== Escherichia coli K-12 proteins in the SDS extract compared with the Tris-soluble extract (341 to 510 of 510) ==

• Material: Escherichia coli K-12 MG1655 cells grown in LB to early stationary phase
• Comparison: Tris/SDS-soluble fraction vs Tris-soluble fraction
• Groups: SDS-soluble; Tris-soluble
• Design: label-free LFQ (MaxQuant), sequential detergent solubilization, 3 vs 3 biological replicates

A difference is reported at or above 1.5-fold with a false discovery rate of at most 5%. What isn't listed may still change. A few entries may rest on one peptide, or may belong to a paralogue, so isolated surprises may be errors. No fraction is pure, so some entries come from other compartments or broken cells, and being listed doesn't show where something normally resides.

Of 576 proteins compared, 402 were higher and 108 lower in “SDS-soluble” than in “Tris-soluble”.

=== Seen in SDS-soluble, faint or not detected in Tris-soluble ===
Gene	Accession	Replicates detected
yjiN	P39385	3/3
clsA	P0A6H8	3/3
plsC	P26647	3/3
emtA	P0C960	3/3
dacB	P24228	3/3
fdoH	P0AAJ5	3/3
yfhM	P76578	3/3
tolQ	P0ABU9	3/3
tamA	P0ADE4	3/3
rcsC	P0DMC5	3/3
nuoI	P0AFD6	3/3
sppA	P08395	3/3
kgtP	P0AEX3	3/3
malF	P02916	3/3
lptG	P0ADC6	3/3
mltB	P41052	3/3
mreC	P16926	3/3
waaU	P27242	3/3
dedD	P09549	3/3
rpsN	P0AG59	3/3
ssb	P0AGE0	3/3
ybjQ	P0A8C1	3/3
lolD	P75957	3/3
pitA	P0AFJ7	3/3
nlpI	P0AFB1	3/3
kup	P63183	3/3
wbbJ	P37750	3/3
ydcL	P64451	3/3
dtpA	P77304	3/3
yrfF	P45800	3/3
cydC	P23886	3/3
rseP	P0AEH1	3/3
pdeK	P37649	3/3
yeaY	P0AA91	3/3
actP	P32705	3/3
fadL	P10384	3/3
exbD	P0ABV2	3/3
lldD	P33232	3/3
lpxL	P0ACV0	3/3
lptF	P0AF98	3/3
tolR	P0ABV6	3/3
evgS	P30855	3/3
envC	P37690	3/3
dppF	P37313	3/3
cycA	P0AAE0	3/3
ftsA	P0ABH0	3/3
eptC	P0CB39	3/3
gadE	P63204	3/3
wecG	P27836	3/3
cydD	P29018	3/3
degS	P0AEE3	3/3
narX	P0AFA2	3/3
mscM	P39285	3/3
pgpC	P0AD42	3/3
rbbA	P37624	3/3
murG	P17443	3/3
putP	P07117	3/3
htrL	P25666	3/3
oppB	P0AFH2	3/3
yccF	P0AB12	3/3
mscS	P0C0S1	3/3
asmA	P28249	3/3
ybbO	P0AFP4	3/3
nuoJ	P0AFE0	3/3
ubiB	P0A6A0	3/3
mltC	P0C066	3/3
pstB	P0AAH0	3/3
lptM	P0ADN6	3/3
amiD	P75820	3/3
narK	P10903	3/3
amiA	P36548	3/3
ccmH	P0ABM9	3/3
ylaC	P0AAS0	3/3
yqeG	P63340	3/3
glnQ	P10346	3/3
cadC	P23890	3/3
ccmE	P69490	3/3
sapF	P0AAH8	3/3
ydjY	P76220	3/3
waaJ	P27129	3/3
gcd	P15877	3/3
waaF	P37692	3/3
nanT	P41036	3/3
pheP	P24207	3/3
htpX	P23894	3/3
yfgG	P64545	3/3
fliC	P04949	3/3
radA	P24554	3/3
ybjL	P60869	3/3
mltG	P28306	3/3
lolC	P0ADC3	3/3
nfrA	P31600	3/3
ompF	P02931	3/3
ampE	P0AE14	3/3
envZ	P0AEJ4	3/3
hflD	P25746	3/3
lapB	P0AB58	3/3
tonB	P02929	3/3
yhjD	P37642	3/3
ycbZ	P75867	3/3
gntU	P0AC96	3/3
sapD	P0AAH4	3/3
ycjF	P0A8R7	3/3
clcA	P37019	3/3
mdtA	P76397	3/3
digH	P64426	3/3
yagU	P0AAA1	3/3
ydbH	P52645	3/3
artP	P0AAF6	3/3
yejM	P0AD27	3/3
lpoB	P0AB38	3/3
ybjX	P75829	3/3
arcB	P0AEC3	3/3
barA	P0AEC5	3/3
csrD	P13518	3/3
rlpA	P10100	3/3
dgkA	P0ABN1	3/3
dppD	P0AAG0	3/3
nlpE	P40710	3/3
pdeA	P23842	3/3
tolA	P19934	3/3
ybdG	P0AAT4	3/3
yhfK	P45537	3/3
rssA	P0AFR0	3/3
hemH	P23871	3/3
ybhA	P21829	3/3
mlc	P50456	3/3
mglA	P0AAG8	3/3
dcuS	P0AEC8	3/3
fdnG	P24183	3/3
hfq	P0A6X3	3/3
yrbL	P64610	3/3
phoQ	P23837	3/3
fadJ	P77399	3/3
oppC	P0AFH6	3/3
yccS	P75870	3/3
lpxK	P27300	3/3
JW5951/JW5936/JW5935/…	P0CE65	3/3
yjjU	P39407	3/3
yfhG	P0AD44	3/3
murJ	P0AF16	3/3
ybbP	P77504	3/3
sbmA	P0AFY6	3/3
tatE	P0A843	3/3
yebE	P33218	3/3
ftsB	P0A6S5	3/3
tsaD	P05852	3/3
pliG	P76002	3/3
hprS	P76339	3/3
ynfE	P77374	3/3
fhuC	P07821	3/3
secE	P0AG96	3/3
narZ	P19319	3/3
yjcE	P32703	3/3
dgcQ	P76330	3/3
ftsK	P46889	3/3
pqqU	P76115	3/3
fadI	P76503	3/3
basS	P30844	3/3
kdpD	P21865	3/3
creC	P08401	3/3
dmlR	P76250	3/3
cysZ	P0A6J3	3/3
yfgM	P76576	3/3
hexR	P46118	3/3
yhaM	P42626	3/3
helD	P15038	3/3
ubiC	P26602	3/3
mrcA	P02918	3/3
dnaE	P10443	3/3